== Proteome of the human OE33 oesophageal adenocarcinoma cell line (radiosensitive parental cells) (1 to 340 of 5455) ==

OE33 is a human cell line derived from an adenocarcinoma of the lower oesophagus, a cancer that often arises from Barrett's metaplasia. These cells are the radiosensitive parental line of an isogenic pair that also includes a radioresistant derivative. Whole-cell lysates of untreated cultures were digested separately with LysC and trypsin, and proteins were quantified by label-free mass spectrometry.

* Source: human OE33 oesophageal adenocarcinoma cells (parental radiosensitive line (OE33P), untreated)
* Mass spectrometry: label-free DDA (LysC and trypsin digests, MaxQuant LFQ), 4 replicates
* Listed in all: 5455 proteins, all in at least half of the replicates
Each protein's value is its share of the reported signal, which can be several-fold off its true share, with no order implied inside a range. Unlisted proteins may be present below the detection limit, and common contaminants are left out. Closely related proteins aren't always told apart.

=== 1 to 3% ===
Actin, cytoplasmic 2 (ACTG1); Heat shock protein HSP 90-beta (HSP90AB1); Keratin, type I cytoskeletal 19 (KRT19); Keratin, type II cytoskeletal 7 (KRT7); Keratin, type II cytoskeletal 8 (KRT8).

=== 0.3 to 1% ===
Alpha-actinin-4 (ACTN4); Neuroblast differentiation-associated protein AHNAK (AHNAK); Retinaldehyde dehydrogenase 3 (ALDH1A3); Fructose-bisphosphate aldolase A (ALDOA); Annexin A1 (ANXA1); Annexin A2 (ANXA2/ANXA2P2); Elongation factor 1-alpha 1 (EEF1A1/EEF1A1P5); Elongation factor 1-gamma (EEF1G); Elongation factor 2 (EEF2); Ezrin (EZR); Fatty acid synthase (FASN); Peptidyl-prolyl cis-trans isomerase FKBP10 (FKBP10); Filamin-A (FLNA); Glyceraldehyde-3-phosphate dehydrogenase (GAPDH); Glutathione S-transferase P (GSTP1); Histone H2AX (H2AX/H2AC1); Histone H2B type 1-M (H2BC14/H2BC15/H2BC9/…).
Histone H3.1 (H3C1/H3-5); Histone H4 (H4C1); Heterogeneous nuclear ribonucleoproteins A2/B1 (HNRNPA2B1); Heterogeneous nuclear ribonucleoprotein M (HNRNPM); Heat shock protein HSP 90-alpha (HSP90AA1); Endoplasmin (HSP90B1); Heat shock cognate 71 kDa protein (HSPA8); Heat shock protein beta-1 (HSPB1); 60 kDa heat shock protein, mitochondrial (HSPD1); Junction plakoglobin (JUP); Keratin, type I cytoskeletal 18 (KRT18); L-lactate dehydrogenase A chain (LDHA); Prelamin-A/C (LMNA); Myosin-9 (MYH9); Myoferlin (MYOF); Pyruvate kinase PKM (PKM); Plectin (PLEC).
Peptidyl-prolyl cis-trans isomerase A (PPIA); Large ribosomal subunit protein uL4 (RPL4); Ubiquitin-ribosomal protein eS31 fusion protein (RPS27A); ADP/ATP translocase 2 (SLC25A5); Tubulin alpha-1B chain (TUBA1B); Tubulin beta-4B chain (TUBB4B).

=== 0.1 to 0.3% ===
Actin, alpha skeletal muscle (ACTA1/ACTC1/ACTG2/…); Adenosylhomocysteinase (AHCY); A-kinase anchor protein 12 (AKAP12); Sodium/potassium-transporting ATPase subunit alpha-1 (ATP1A1); ATP synthase F(1) complex subunit alpha, mitochondrial (ATP5F1A); ATP synthase F(1) complex subunit beta, mitochondrial (ATP5F1B); Calmodulin-3 (CALM3/CALM2/CALM1); Calreticulin (CALR); Calnexin (CANX); T-complex protein 1 subunit beta (CCT2); T-complex protein 1 subunit gamma (CCT3); T-complex protein 1 subunit epsilon (CCT5); T-complex protein 1 subunit theta (CCT8); Cofilin-1 (CFL1); Chloride intracellular channel protein 1 (CLIC1); Clathrin heavy chain 1 (CLTC); Exportin-2 (CSE1L); Catenin alpha-1 (CTNNA1); Catenin delta-1 (CTNND1); Aspartate--tRNA ligase, cytoplasmic (DARS1); Nucleolar RNA helicase 2 (DDX21); Spliceosome RNA helicase DDX39B (DDX39B); Probable ATP-dependent RNA helicase DDX5 (DDX5).
ATP-dependent RNA helicase A (DHX9); Cytoplasmic dynein 1 heavy chain 1 (DYNC1H1); Elongation factor 1-delta (EEF1D); Eukaryotic translation initiation factor 3 subunit A (EIF3A); Eukaryotic initiation factor 4A-I (EIF4A1); Eukaryotic translation initiation factor 4 gamma 1 (EIF4G1); Alpha-enolase (ENO1); Filamin-B (FLNB); Fascin (FSCN1); Ras GTPase-activating protein-binding protein 1 (G3BP1); Glucose-6-phosphate 1-dehydrogenase (G6PD); Neutral alpha-glucosidase AB (GANAB); Aspartate aminotransferase, mitochondrial (GOT2); Glucose-6-phosphate isomerase (GPI); Histone H1.1 (H1-1); Histone H2A type 2-C (H2AC20/H2AC18); Heterogeneous nuclear ribonucleoprotein A1 (HNRNPA1/HNRNPA1L2); Heterogeneous nuclear ribonucleoprotein A3 (HNRNPA3); Heterogeneous nuclear ribonucleoprotein F (HNRNPF); Heterogeneous nuclear ribonucleoprotein H (HNRNPH1); Heterogeneous nuclear ribonucleoprotein K (HNRNPK); Heterogeneous nuclear ribonucleoprotein U (HNRNPU); Heat shock 70 kDa protein 1B (HSPA1B/HSPA1A).
Endoplasmic reticulum chaperone BiP (HSPA5); Stress-70 protein, mitochondrial (HSPA9); 10 kDa heat shock protein, mitochondrial (HSPE1); Ras GTPase-activating-like protein IQGAP1 (IQGAP1); LIM and SH3 domain protein 1 (LASP1); L-lactate dehydrogenase B chain (LDHB); Leucine-rich PPR motif-containing protein, mitochondrial (LRPPRC); Matrin-3 (MATR3); DNA replication licensing factor MCM2 (MCM2); DNA replication licensing factor MCM6 (MCM6); DNA replication licensing factor MCM7 (MCM7); Malate dehydrogenase, mitochondrial (MDH2); Hepatocyte growth factor receptor (MET); S-methyl-5'-thioadenosine phosphorylase (MTAP); Nucleolin (NCL); Nucleoside diphosphate kinase B (NME2); Nucleophosmin (NPM1); Protein disulfide-isomerase (P4HB); Polyadenylate-binding protein 1 (PABPC1/PABPC3); Protein disulfide-isomerase A3 (PDIA3); Protein disulfide-isomerase A6 (PDIA6); ATP-dependent 6-phosphofructokinase, platelet type (PFKP); Profilin-1 (PFN1).
Phosphoglycerate mutase 1 (PGAM1); Phosphoglycerate kinase 1 (PGK1); Prohibitin 1 (PHB1); Prohibitin-2 (PHB2); Peroxiredoxin-1 (PRDX1); Peroxiredoxin-6 (PRDX6); DNA-dependent protein kinase catalytic subunit (PRKDC); Pre-mRNA-processing-splicing factor 8 (PRPF8); 26S proteasome non-ATPase regulatory subunit 3 (PSMD3); Prothymosin alpha (PTMA); Glycogen phosphorylase, brain form (PYGB); Ras-related protein Rab-6A (RAB6A); Small ribosomal subunit protein RACK1 (RACK1); GTP-binding nuclear protein Ran (RAN); Large ribosomal subunit protein uL16 (RPL10); Large ribosomal subunit protein eL13 (RPL13); Large ribosomal subunit protein eL15 (RPL15); Large ribosomal subunit protein eL18 (RPL18); Large ribosomal subunit protein uL3 (RPL3); Large ribosomal subunit protein uL18 (RPL5); Large ribosomal subunit protein uL30 (RPL7); Large ribosomal subunit protein eL8 (RPL7A); Large ribosomal subunit protein uL10 (RPLP0/RPLP0P6).
Small ribosomal subunit protein uS17 (RPS11); Small ribosomal subunit protein uS9 (RPS16); Small ribosomal subunit protein uS13 (RPS18); Small ribosomal subunit protein uS5 (RPS2); Small ribosomal subunit protein uS10 (RPS20); Small ribosomal subunit protein uS3 (RPS3); Small ribosomal subunit protein eS1 (RPS3A); Small ribosomal subunit protein eS4, X isoform (RPS4X); Small ribosomal subunit protein uS7 (RPS5); Small ribosomal subunit protein eS7 (RPS7); Small ribosomal subunit protein eS8 (RPS8); Small ribosomal subunit protein uS4 (RPS9); Small ribosomal subunit protein uS2 (RPSA); Protein S100-A6 (S100A6); Splicing factor, proline- and glutamine-rich (SFPQ); Spectrin alpha chain, non-erythrocytic 1 (SPTAN1); Stress-induced-phosphoprotein 1 (STIP1); Heterogeneous nuclear ribonucleoprotein Q (SYNCRIP); Transgelin-2 (TAGLN2); T-complex protein 1 subunit alpha (TCP1); Transketolase (TKT); Triosephosphate isomerase (TPI1); Tropomyosin 3 (TPM3).
Heat shock protein 75 kDa, mitochondrial (TRAP1); Tubulin beta chain (TUBB); Valine--tRNA ligase (VARS1); Transitional endoplasmic reticulum ATPase (VCP); X-ray repair cross-complementing protein 5 (XRCC5); X-ray repair cross-complementing protein 6 (XRCC6); 14-3-3 protein beta/alpha (YWHAB); 14-3-3 protein epsilon (YWHAE); 14-3-3 protein zeta/delta (YWHAZ).

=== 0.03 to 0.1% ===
Long-chain-fatty-acid--CoA ligase 5 (ACSL5); Alpha-actinin-1 (ACTN1); Actin-related protein 3 (ACTR3); Delta-1-pyrroline-5-carboxylate synthase (ALDH18A1); Annexin A11 (ANXA11); Annexin A3 (ANXA3); Bifunctional purine biosynthesis protein ATIC (ATIC); Sarcoplasmic/endoplasmic reticulum calcium ATPase 2 (ATP2A2); Bromodomain adjacent to zinc finger domain protein 1A (BAZ1A); Basigin (BSG); Multifunctional protein CAD (CAD); Calpain-1 catalytic subunit (CAPN1); Calpain-2 catalytic subunit (CAPN2); T-complex protein 1 subunit delta (CCT4); T-complex protein 1 subunit zeta (CCT6A); T-complex protein 1 subunit eta (CCT7); Cyclin-dependent kinase 1 (CDK1); Coatomer subunit alpha (COPA); Coatomer subunit beta' (COPB2); Citrate synthase, mitochondrial (CS); Cystatin-B (CSTB); DNA damage-binding protein 1 (DDB1); ATP-dependent RNA helicase DDX3X (DDX3X/DDX3Y); Dihydrolipoyl dehydrogenase, mitochondrial (DLD).
DNA (cytosine-5)-methyltransferase 1 (DNMT1); Desmoplakin (DSP); Elongation factor 1-beta (EEF1B2); Epidermal growth factor receptor (EGFR); Eukaryotic translation initiation factor 2 subunit 1 (EIF2S1); Eukaryotic translation initiation factor 3 subunit B (EIF3B); Eukaryotic translation initiation factor 3 subunit E (EIF3E); Eukaryotic initiation factor 4A-III (EIF4A3); Eukaryotic translation initiation factor 6 (EIF6); ELAV-like protein 1 (ELAVL1); Bifunctional glutamate/proline--tRNA ligase (EPRS1); Receptor tyrosine-protein kinase erbB-2 (ERBB2); Ubiquitin-like FUBI-ribosomal protein eS30 fusion protein (FAU); Far upstream element-binding protein 1 (FUBP1); RNA-binding protein FUS (FUS); Stalled ribosome sensor GCN1 (GCN1); Rab GDP dissociation inhibitor beta (GDI2); Glutamate dehydrogenase 1, mitochondrial (GLUD1/GLUD2); Histone H1.3 (H1-3); Histone H1.5 (H1-5); Histone H3-7 (H3-7); Trifunctional enzyme subunit alpha, mitochondrial (HADHA); High mobility group protein B1 (HMGB1); Heterogeneous nuclear ribonucleoproteins C1/C2 (HNRNPC).
Heterogeneous nuclear ribonucleoprotein D0 (HNRNPD); Heterogeneous nuclear ribonucleoprotein L (HNRNPL); Putative heat shock protein HSP 90-beta 4 (HSP90AB4P); Heat shock 70 kDa protein 4 (HSPA4); Heat shock protein 105 kDa (HSPH1); Interleukin enhancer-binding factor 2 (ILF2); Interleukin enhancer-binding factor 3 (ILF3); Inosine-5'-monophosphate dehydrogenase 2 (IMPDH2); Integrin alpha-2 (ITGA2); Importin subunit beta-1 (KPNB1); Lamin-B1 (LMNB1); Leukotriene A-4 hydrolase (LTA4H); DNA replication licensing factor MCM3 (MCM3); DNA replication licensing factor MCM5 (MCM5); Macrophage migration inhibitory factor (MIF); Proliferation marker protein Ki-67 (MKI67); Cytochrome c oxidase subunit 2 (MT-CO2); C-1-tetrahydrofolate synthase, cytoplasmic (MTHFD1); Myosin regulatory light chain 12A (MYL12A/MYL12B/MYL9); Nicotinamide phosphoribosyltransferase (NAMPT); Non-POU domain-containing octamer-binding protein (NONO); NAD(P)H dehydrogenase [quinone] 1 (NQO1); Nuclear mitotic apparatus protein 1 (NUMA1); Proliferation-associated protein 2G4 (PA2G4).
Poly(rC)-binding protein 1 (PCBP1); Proliferating cell nuclear antigen (PCNA); Protein disulfide-isomerase A4 (PDIA4); Multifunctional procollagen lysine hydroxylase and glycosyltransferase LH3 (PLOD3); Inorganic pyrophosphatase (PPA1); Peptidyl-prolyl cis-trans isomerase B (PPIB); Serine/threonine-protein phosphatase 2A catalytic subunit beta isoform (PPP2CB); Glucosidase 2 subunit beta (PRKCSH); Pre-mRNA-processing factor 19 (PRPF19); Proteasome subunit alpha type-1 (PSMA1); Proteasome subunit alpha type-3 (PSMA3); Proteasome subunit alpha type-7 (PSMA7); Proteasome subunit beta type-5 (PSMB5); 26S proteasome non-ATPase regulatory subunit 1 (PSMD1); 26S proteasome non-ATPase regulatory subunit 2 (PSMD2); Proteasome activator complex subunit 1 (PSME1); Polypyrimidine tract-binding protein 1 (PTBP1); Prostaglandin E synthase 3 (PTGES3); Glutamine--tRNA ligase (QARS1); Ras-related protein Rab-11B (RAB11B/RAB11A); Ras-related protein Rab-1B (RAB1B); Arginine--tRNA ligase, cytoplasmic (RARS1); RNA-binding motif protein, X chromosome (RBMX); Large ribosomal subunit protein uL1 (RPL10A).
Large ribosomal subunit protein uL5 (RPL11); Large ribosomal subunit protein uL11 (RPL12); Large ribosomal subunit protein uL13 (RPL13A); Large ribosomal subunit protein eL14 (RPL14); Large ribosomal subunit protein uL22 (RPL17); Large ribosomal subunit protein eL20 (RPL18A); Large ribosomal subunit protein eL19 (RPL19); Large ribosomal subunit protein eL21 (RPL21); Large ribosomal subunit protein uL14 (RPL23); Large ribosomal subunit protein uL23 (RPL23A); Large ribosomal subunit protein eL24 (RPL24); Large ribosomal subunit protein uL24 (RPL26); Large ribosomal subunit protein eL27 (RPL27); Large ribosomal subunit protein uL15 (RPL27A); Large ribosomal subunit protein eL28 (RPL28); Large ribosomal subunit protein eL32 (RPL32); Large ribosomal subunit protein eL34 (RPL34); Large ribosomal subunit protein eL33 (RPL35A); Large ribosomal subunit protein eL6 (RPL6); Large ribosomal subunit protein uL2 (RPL8); Large ribosomal subunit protein uL6 (RPL9); Large ribosomal subunit protein P2 (RPLP2); Dolichyl-diphosphooligosaccharide--protein glycosyltransferase subunit 1 (RPN1); Dolichyl-diphosphooligosaccharide--protein glycosyltransferase subunit 2 (RPN2).
Small ribosomal subunit protein eS12 (RPS12); Small ribosomal subunit protein uS15 (RPS13); Small ribosomal subunit protein uS11 (RPS14); Small ribosomal subunit protein uS8 (RPS15A); Small ribosomal subunit protein eS17 (RPS17); Small ribosomal subunit protein eS19 (RPS19); Small ribosomal subunit protein eS25 (RPS25); Small ribosomal subunit protein eS26 (RPS26/RPS26P11); Small ribosomal subunit protein eS6 (RPS6); Reticulon-4 (RTN4); RuvB-like 2 (RUVBL2); Protein S100-A10 (S100A10); Protein S100-A11 (S100A11); SERPINE1 mRNA-binding protein 1 (SERBP1); Leukocyte elastase inhibitor (SERPINB1); Protein SET (SET); Splicing factor 3B subunit 1 (SF3B1); Splicing factor 3B subunit 2 (SF3B2); Splicing factor 3B subunit 3 (SF3B3); 14-3-3 protein sigma (SFN); Electrogenic aspartate/glutamate antiporter SLC25A13, mitochondrial (SLC25A13); Solute carrier family 25 member 3 (SLC25A3); Amino acid transporter heavy chain SLC3A2 (SLC3A2); Staphylococcal nuclease domain-containing protein 1 (SND1).
U5 small nuclear ribonucleoprotein 200 kDa helicase (SNRNP200); Spectrin beta chain, non-erythrocytic 1 (SPTBN1); Serine/arginine repetitive matrix protein 2 (SRRM2); Serine/arginine-rich splicing factor 1 (SRSF1); Serine/arginine-rich splicing factor 2 (SRSF2); Serine/arginine-rich splicing factor 3 (SRSF3); Serine/arginine-rich splicing factor 7 (SRSF7); FACT complex subunit SSRP1 (SSRP1); Dolichyl-diphosphooligosaccharide--protein glycosyltransferase subunit STT3A (STT3A); FACT complex subunit SPT16 (SUPT16H); Transaldolase (TALDO1); Threonine--tRNA ligase 1, cytoplasmic (TARS1); Testin (TES); Transferrin receptor protein 1 (TFRC); DNA topoisomerase 1 (TOP1); Elongation factor Tu, mitochondrial (TUFM); Thioredoxin (TXN); Ubiquitin-like modifier-activating enzyme 1 (UBA1); Cytochrome b-c1 complex subunit 2, mitochondrial (UQCRC2); Vinculin (VCL); Non-selective voltage-gated ion channel VDAC1 (VDAC1); Non-selective voltage-gated ion channel VDAC2 (VDAC2); Vacuolar protein sorting-associated protein 35 (VPS35); Y-box-binding protein 1 (YBX1).
14-3-3 protein gamma (YWHAG); 14-3-3 protein theta (YWHAQ); Zinc finger protein 185 (ZNF185).

Keratins 19, 8, 7 and 18 are among the most abundant proteins. This is the keratin set of simple glandular epithelia and fits an adenocarcinoma origin. ALDH1A3 and the collagen-folding isomerase FKBP10 also rank fairly high, alongside the usual cytoskeletal, glycolytic, chaperone and histone proteins.